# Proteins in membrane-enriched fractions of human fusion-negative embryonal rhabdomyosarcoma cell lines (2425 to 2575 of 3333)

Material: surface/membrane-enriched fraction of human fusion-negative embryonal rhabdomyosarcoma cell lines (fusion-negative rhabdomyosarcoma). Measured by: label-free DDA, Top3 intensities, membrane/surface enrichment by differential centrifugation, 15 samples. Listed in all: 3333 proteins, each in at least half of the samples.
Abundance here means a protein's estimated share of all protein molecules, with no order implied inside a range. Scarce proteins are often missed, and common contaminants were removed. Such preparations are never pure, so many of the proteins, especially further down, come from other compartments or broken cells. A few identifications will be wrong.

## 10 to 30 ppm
{"Gene name": "AP3M2", "Protein": "AP-3 complex subunit mu-2", "Usual location": "Golgi and cytoplasmic vesicle membrane"}
{"Gene name": "APOOL", "Protein": "MICOS complex subunit MIC27", "Usual location": "mitochondrion"}
{"Gene name": "ARFGEF2", "Protein": "Brefeldin A-inhibited guanine nucleotide-exchange protein 2", "Usual location": "cytoplasm and membrane"}
{"Gene name": "ATP11A", "Protein": "Phospholipid-transporting ATPase IH", "Usual location": "cell membrane and early endosome"}
{"Gene name": "ATP11B", "Protein": "Phospholipid-transporting ATPase IF", "Usual location": "recycling endosome membrane and early endosome"}
{"Gene name": "BAG2", "Protein": "BAG family molecular chaperone regulator 2", "Usual location": ""}
{"Gene name": "BRAT1", "Protein": "Integrator complex assembly factor BRAT1", "Usual location": "nucleus and cytoplasm"}
{"Gene name": "C6orf47", "Protein": "Uncharacterized protein C6orf47", "Usual location": ""}
{"Gene name": "CCNT1", "Protein": "Cyclin-T1", "Usual location": "nucleus"}
{"Gene name": "CEPT1", "Protein": "Choline/ethanolaminephosphotransferase 1", "Usual location": "endoplasmic reticulum and nucleus"}
{"Gene name": "CFL2", "Protein": "Cofilin-2", "Usual location": "nucleus and cytoplasm"}
{"Gene name": "CLIC4", "Protein": "Chloride intracellular channel protein 4", "Usual location": "cytoplasm and cytoskeleton"}
{"Gene name": "COX6B1", "Protein": "Cytochrome c oxidase subunit 6B1", "Usual location": "mitochondrion"}
{"Gene name": "CSNK1E", "Protein": "Casein kinase I isoform epsilon", "Usual location": "cytoplasm and nucleus"}
{"Gene name": "CTPS2", "Protein": "CTP synthase 2", "Usual location": ""}
{"Gene name": "CYBC1", "Protein": "Cytochrome b-245 chaperone 1", "Usual location": "endoplasmic reticulum"}
{"Gene name": "DDAH2", "Protein": "Putative hydrolase DDAH2", "Usual location": "cytoplasm and mitochondrion"}
{"Gene name": "DDR1", "Protein": "Epithelial discoidin domain-containing receptor 1", "Usual location": "cell membrane and secreted"}
{"Gene name": "DDX41", "Protein": "Probable ATP-dependent RNA helicase DDX41", "Usual location": "nucleus and cytoplasm"}
{"Gene name": "DMD", "Protein": "Dystrophin", "Usual location": "cell membrane and sarcolemma"}
{"Gene name": "DNAJB5", "Protein": "DnaJ homolog subfamily B member 5", "Usual location": ""}
{"Gene name": "DUSP3", "Protein": "Dual specificity protein phosphatase 3", "Usual location": "nucleus and cytoplasm"}
{"Gene name": "ECI2", "Protein": "Enoyl-CoA delta isomerase 2", "Usual location": "mitochondrion and peroxisome"}
{"Gene name": "EMC10", "Protein": "ER membrane protein complex subunit 10", "Usual location": "endoplasmic reticulum and secreted"}
{"Gene name": "EXOSC1", "Protein": "Exosome complex component CSL4", "Usual location": "nucleus and nucleolus"}
{"Gene name": "FAM114A2", "Protein": "Protein FAM114A2", "Usual location": ""}
{"Gene name": "FAM120C", "Protein": "Constitutive coactivator of PPAR-gamma-like protein 2", "Usual location": ""}
{"Gene name": "FANCI", "Protein": "Fanconi anemia group I protein", "Usual location": "nucleus and cytoplasm"}
{"Gene name": "FAR2", "Protein": "Fatty acyl-CoA reductase 2", "Usual location": "peroxisome"}
{"Gene name": "GFRA1", "Protein": "GDNF family receptor alpha-1", "Usual location": "cell membrane and Golgi"}
{"Gene name": "GSPT1/GSPT2", "Protein": "Eukaryotic peptide chain release factor GTP-binding subunit ERF3A", "Usual location": ""}
{"Gene name": "GTF2B", "Protein": "Transcription initiation factor IIB", "Usual location": "nucleus and chromosome"}
{"Gene name": "GXYLT1", "Protein": "Glucoside xylosyltransferase 1", "Usual location": "membrane"}
{"Gene name": "HBS1L", "Protein": "HBS1-like protein", "Usual location": "cytoplasm"}
{"Gene name": "HSD17B10", "Protein": "3-hydroxyacyl-CoA dehydrogenase type-2", "Usual location": "mitochondrion"}
{"Gene name": "HSPA4", "Protein": "Heat shock 70 kDa protein 4", "Usual location": "cytoplasm"}
{"Gene name": "HSPH1", "Protein": "Heat shock protein 105 kDa", "Usual location": "cytoplasm"}
{"Gene name": "LAMTOR2", "Protein": "Ragulator complex protein LAMTOR2", "Usual location": "late endosome membrane and lysosome"}
{"Gene name": "LYZ", "Protein": "Lysozyme C", "Usual location": "secreted"}
{"Gene name": "LZTS1", "Protein": "Leucine zipper putative tumor suppressor 1", "Usual location": "cytoplasm and cell membrane"}
{"Gene name": "MBNL1", "Protein": "Muscleblind-like protein 1", "Usual location": "nucleus and cytoplasm"}
{"Gene name": "MDH2", "Protein": "Malate dehydrogenase, mitochondrial", "Usual location": "mitochondrion"}
{"Gene name": "MET", "Protein": "Hepatocyte growth factor receptor", "Usual location": "membrane and secreted"}
{"Gene name": "MOB1A", "Protein": "MOB kinase activator 1A", "Usual location": ""}
{"Gene name": "MPC2", "Protein": "Mitochondrial pyruvate carrier 2", "Usual location": "mitochondrion"}
{"Gene name": "MRPS21", "Protein": "Small ribosomal subunit protein bS21m", "Usual location": "mitochondrion"}
{"Gene name": "MRPS31", "Protein": "Small ribosomal subunit protein mS31", "Usual location": "mitochondrion"}
{"Gene name": "MRPS33", "Protein": "Small ribosomal subunit protein mS33", "Usual location": "mitochondrion"}
{"Gene name": "MT-ND5", "Protein": "NADH-ubiquinone oxidoreductase chain 5", "Usual location": "mitochondrion"}
{"Gene name": "NAA15", "Protein": "N-alpha-acetyltransferase 15, NatA auxiliary subunit", "Usual location": "cytoplasm and nucleus"}
{"Gene name": "NDUFA3", "Protein": "NADH dehydrogenase [ubiquinone] 1 alpha subcomplex subunit 3", "Usual location": "mitochondrion"}
{"Gene name": "NOL7", "Protein": "U3 small nucleolar RNA-associated protein NOL7", "Usual location": "nucleus and nucleolus"}
{"Gene name": "NOP14", "Protein": "Nucleolar protein 14", "Usual location": "nucleus and nucleolus"}
{"Gene name": "NPLOC4", "Protein": "Nuclear protein localization protein 4 homolog", "Usual location": "cytoplasm and cytosol"}
{"Gene name": "NRSN2", "Protein": "Neurensin-2", "Usual location": "membrane"}
{"Gene name": "PLGRKT", "Protein": "Plasminogen receptor (KT)", "Usual location": "cell membrane"}
{"Gene name": "POFUT1", "Protein": "GDP-fucose protein O-fucosyltransferase 1", "Usual location": "endoplasmic reticulum"}
{"Gene name": "POLR2D", "Protein": "DNA-directed RNA polymerase II subunit RPB4", "Usual location": "nucleus"}
{"Gene name": "POMK", "Protein": "Protein O-mannose kinase", "Usual location": "endoplasmic reticulum"}
{"Gene name": "PPP4R3A", "Protein": "Serine/threonine-protein phosphatase 4 regulatory subunit 3A", "Usual location": "cytoplasm and cytoskeleton"}
{"Gene name": "PRCC", "Protein": "Proline-rich protein PRCC", "Usual location": "nucleus"}
{"Gene name": "PSMA3", "Protein": "Proteasome subunit alpha type-3", "Usual location": "cytoplasm and nucleus"}
{"Gene name": "PTMS", "Protein": "Parathymosin", "Usual location": ""}
{"Gene name": "QPCTL", "Protein": "Glutaminyl-peptide cyclotransferase-like protein", "Usual location": "Golgi"}
{"Gene name": "RAB4B", "Protein": "Ras-related protein Rab-4B", "Usual location": "cell membrane and early endosome membrane"}
{"Gene name": "RALGAPB", "Protein": "Ral GTPase-activating protein subunit beta", "Usual location": ""}
{"Gene name": "RAP2A", "Protein": "Ras-related protein Rap-2a", "Usual location": "midbody and cell projection"}
{"Gene name": "RAPH1", "Protein": "Ras-associated and pleckstrin homology domains-containing protein 1", "Usual location": "cell membrane and cell projection"}
{"Gene name": "RBM19", "Protein": "Probable RNA-binding protein 19", "Usual location": "nucleus and nucleolus"}
{"Gene name": "RPA2", "Protein": "Replication protein A 32 kDa subunit", "Usual location": "nucleus and pml body"}
{"Gene name": "SAFB2", "Protein": "Scaffold attachment factor B2", "Usual location": "cytoplasm and nucleus"}
{"Gene name": "SLC25A15", "Protein": "Mitochondrial ornithine transporter 1", "Usual location": "mitochondrion"}
{"Gene name": "SLC30A9", "Protein": "Proton-coupled zinc antiporter SLC30A9, mitochondrial", "Usual location": "mitochondrion and nucleus"}
{"Gene name": "SNX12", "Protein": "Sorting nexin-12", "Usual location": "membrane"}
{"Gene name": "SRPK1", "Protein": "SRSF protein kinase 1", "Usual location": "cytoplasm and nucleus"}
{"Gene name": "STUB1", "Protein": "E3 ubiquitin-protein ligase CHIP", "Usual location": "cytoplasm and nucleus"}
{"Gene name": "SUZ12", "Protein": "Polycomb protein SUZ12", "Usual location": "nucleus"}
{"Gene name": "TEX2", "Protein": "Testis-expressed protein 2", "Usual location": "endoplasmic reticulum and nucleus"}
{"Gene name": "TMCO3", "Protein": "Transmembrane and coiled-coil domain-containing protein 3", "Usual location": "membrane"}
{"Gene name": "TMEM104", "Protein": "Transmembrane protein 104", "Usual location": "membrane"}
{"Gene name": "TMEM263", "Protein": "Transmembrane protein 263", "Usual location": "membrane"}
{"Gene name": "TMEM50A", "Protein": "Transmembrane protein 50A", "Usual location": "membrane"}
{"Gene name": "TMEM63A", "Protein": "Mechanosensitive cation channel TMEM63A", "Usual location": "lysosome and early endosome membrane"}
{"Gene name": "TSSC4", "Protein": "U5 small nuclear ribonucleoprotein TSSC4", "Usual location": "nucleus and cytoplasm"}
{"Gene name": "TUBAL3", "Protein": "Tubulin alpha chain-like 3", "Usual location": "cytoplasm and cytoskeleton"}
{"Gene name": "UPF2", "Protein": "Regulator of nonsense transcripts 2", "Usual location": "cytoplasm and perinuclear region"}
{"Gene name": "UQCRB", "Protein": "Cytochrome b-c1 complex subunit 7", "Usual location": "mitochondrion"}
{"Gene name": "VMA22", "Protein": "Vacuolar ATPase assembly protein VMA22", "Usual location": "endosome and lysosome"}
{"Gene name": "WDR11", "Protein": "WD repeat-containing protein 11", "Usual location": "cytoplasm and cytoskeleton"}
{"Gene name": "ZDHHC7", "Protein": "Palmitoyltransferase ZDHHC7", "Usual location": "Golgi"}

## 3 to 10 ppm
{"Gene name": "ACOT8", "Name": "Acyl-coenzyme A thioesterase 8", "Usual location": "peroxisome"}
{"Gene name": "ACOX1", "Name": "Peroxisomal acyl-coenzyme A oxidase 1", "Usual location": "peroxisome"}
{"Gene name": "CBLL1", "Name": "E3 ubiquitin-protein ligase Hakai", "Usual location": "nucleus and nucleoplasm"}
{"Gene name": "CHORDC1", "Name": "Cysteine and histidine-rich domain-containing protein 1", "Usual location": ""}
{"Gene name": "COL1A1", "Name": "Collagen alpha-1(I) chain", "Usual location": "secreted and extracellular space"}
{"Gene name": "CSNK1A1", "Name": "Casein kinase I isoform alpha", "Usual location": "cytoplasm and cytoskeleton"}
{"Gene name": "CTDSP1", "Name": "Carboxy-terminal domain RNA polymerase II polypeptide A small phosphatase 1", "Usual location": "nucleus"}
{"Gene name": "DCAF7", "Name": "DDB1- and CUL4-associated factor 7", "Usual location": "cytoplasm and nucleus"}
{"Gene name": "DIP2B", "Name": "Disco-interacting protein 2 homolog B", "Usual location": "cell projection and dendrite"}
{"Gene name": "DNAJC15", "Name": "DnaJ homolog subfamily C member 15", "Usual location": "mitochondrion"}
{"Gene name": "EMG1", "Name": "Ribosomal RNA small subunit methyltransferase NEP1", "Usual location": "nucleus and nucleolus"}
{"Gene name": "ENAH", "Name": "Protein enabled homolog", "Usual location": "cytoplasm and cytoskeleton"}
{"Gene name": "EXOC7", "Name": "Exocyst complex component 7", "Usual location": "cytoplasm and cytosol"}
{"Gene name": "EXOSC5", "Name": "Exosome complex component RRP46", "Usual location": "nucleus and nucleolus"}
{"Gene name": "FAM91A1", "Name": "Protein FAM91A1", "Usual location": "Golgi and cytoplasmic vesicle"}
{"Gene name": "FKBP2", "Name": "Peptidyl-prolyl cis-trans isomerase FKBP2", "Usual location": "endoplasmic reticulum"}
{"Gene name": "FLVCR1", "Name": "Choline/ethanolamine transporter FLVCR1", "Usual location": "cell membrane and mitochondrion"}
{"Gene name": "FOXK2", "Name": "Forkhead box protein K2", "Usual location": "nucleus and cytoplasm"}
{"Gene name": "FZD7", "Name": "Frizzled-7", "Usual location": "cell membrane and endosome membrane"}
{"Gene name": "GEMIN2", "Name": "Gem-associated protein 2", "Usual location": "nucleus and gem"}
{"Gene name": "GIT1", "Name": "ARF GTPase-activating protein GIT1", "Usual location": "cytoplasm and synapse"}
{"Gene name": "GPR107", "Name": "Protein GPR107", "Usual location": "cell membrane and Golgi"}
{"Gene name": "HOOK3", "Name": "Protein Hook homolog 3", "Usual location": "cytoplasm and cytoskeleton"}
{"Gene name": "LAMTOR3", "Name": "Ragulator complex protein LAMTOR3", "Usual location": "late endosome membrane"}
{"Gene name": "LHFPL2", "Name": "LHFPL tetraspan subfamily member 2 protein", "Usual location": "membrane"}
{"Gene name": "MANEA", "Name": "Glycoprotein endo-alpha-1,2-mannosidase", "Usual location": "Golgi"}
{"Gene name": "MED8", "Name": "Mediator of RNA polymerase II transcription subunit 8", "Usual location": "nucleus"}
{"Gene name": "MRPS18B", "Name": "Small ribosomal subunit protein mS40", "Usual location": "mitochondrion"}
{"Gene name": "MRPS9", "Name": "Small ribosomal subunit protein uS9m", "Usual location": "mitochondrion"}
{"Gene name": "MZT2B", "Name": "Mitotic-spindle organizing protein 2B", "Usual location": "cytoplasm and cytoskeleton"}
{"Gene name": "NEDD8", "Name": "Ubiquitin-like protein NEDD8", "Usual location": "nucleus"}
{"Gene name": "NMD3", "Name": "60S ribosomal export protein NMD3", "Usual location": "cytoplasm and nucleus"}
{"Gene name": "NPEPPS", "Name": "Puromycin-sensitive aminopeptidase", "Usual location": "cytoplasm and cytosol"}
{"Gene name": "OGDH", "Name": "2-oxoglutarate dehydrogenase complex component E1", "Usual location": "mitochondrion and nucleus"}
{"Gene name": "PCBP4", "Name": "Poly(rC)-binding protein 4", "Usual location": "cytoplasm"}
{"Gene name": "PCDHB8/PCDHB10", "Name": "Protocadherin beta-8", "Usual location": "cell membrane"}
{"Gene name": "PI4KA", "Name": "Phosphatidylinositol 4-kinase alpha", "Usual location": "cytoplasm and cell membrane"}
{"Gene name": "PIP5K1A", "Name": "Phosphatidylinositol 4-phosphate 5-kinase type-1 alpha", "Usual location": "cell membrane and cytoplasm"}
{"Gene name": "PPP1R3D", "Name": "Protein phosphatase 1 regulatory subunit 3D", "Usual location": ""}
{"Gene name": "PPP2R5E", "Name": "Serine/threonine-protein phosphatase 2A 56 kDa regulatory subunit epsilon isoform", "Usual location": "cytoplasm"}
{"Gene name": "PSIP1", "Name": "PC4 and SFRS1-interacting protein", "Usual location": "nucleus"}
{"Gene name": "PSMB6", "Name": "Proteasome subunit beta type-6", "Usual location": "cytoplasm and nucleus"}
{"Gene name": "RAB24", "Name": "Ras-related protein Rab-24", "Usual location": "cytoplasm and cytosol"}
{"Gene name": "RAB33B", "Name": "Ras-related protein Rab-33B", "Usual location": "Golgi and preautophagosomal structure membrane"}
{"Gene name": "RBMXL1", "Name": "RNA binding motif protein, X-linked-like-1", "Usual location": "nucleus"}
{"Gene name": "RMDN3", "Name": "Regulator of microtubule dynamics protein 3", "Usual location": "mitochondrion and cytoplasm"}
{"Gene name": "SCYL1", "Name": "N-terminal kinase-like protein", "Usual location": "cytoplasm and cytoskeleton"}
{"Gene name": "SEC23B", "Name": "Protein transport protein Sec23B", "Usual location": "cytoplasmic vesicle and copii-coated vesicle membrane"}
{"Gene name": "SFXN5", "Name": "Sideroflexin-5", "Usual location": "mitochondrion"}
{"Gene name": "SLC33A1", "Name": "Acetyl-coenzyme A transporter 1", "Usual location": "endoplasmic reticulum"}
{"Gene name": "SLC41A1", "Name": "Solute carrier family 41 member 1", "Usual location": "cell membrane and basolateral cell membrane"}
{"Gene name": "SLU7", "Name": "Pre-mRNA-splicing factor SLU7", "Usual location": "nucleus and cytoplasm"}
{"Gene name": "STAG2", "Name": "Cohesin subunit SA-2", "Usual location": "nucleus and chromosome"}
{"Gene name": "SYTL2", "Name": "Synaptotagmin-like protein 2", "Usual location": "cytoplasm and cell membrane"}
{"Gene name": "TIA1", "Name": "Cytotoxic granule associated RNA binding protein TIA1", "Usual location": "nucleus and cytoplasm"}
{"Gene name": "TRAPPC8", "Name": "Trafficking protein particle complex subunit 8", "Usual location": "Golgi"}
{"Gene name": "TXN", "Name": "Thioredoxin", "Usual location": "nucleus and cytoplasm"}
{"Gene name": "UBTD1", "Name": "Ubiquitin domain-containing protein 1", "Usual location": ""}
{"Gene name": "USP7", "Name": "Ubiquitin carboxyl-terminal hydrolase 7", "Usual location": "nucleus and cytoplasm"}
{"Gene name": "USP8", "Name": "Ubiquitin carboxyl-terminal hydrolase 8", "Usual location": "cytoplasm and nucleus"}
{"Gene name": "VPS11", "Name": "Vacuolar protein sorting-associated protein 11 homolog", "Usual location": "endosome and late endosome membrane"}